## Bos taurus Clusterin-like protein 1 (CLUL1) [Q3ZRW9]

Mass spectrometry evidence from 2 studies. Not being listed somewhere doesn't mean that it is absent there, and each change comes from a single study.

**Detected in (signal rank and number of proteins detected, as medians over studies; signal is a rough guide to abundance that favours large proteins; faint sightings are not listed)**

  vitreous humor  no. 140 of 1200 (1 study)

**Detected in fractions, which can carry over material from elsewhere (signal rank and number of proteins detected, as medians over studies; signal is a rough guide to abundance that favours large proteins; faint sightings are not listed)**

  vitreous humor, extracellular vesicles  no. 100 of 970 (1 study)
  rod outer segments, membranes  no. 420 of 2900 (1 study)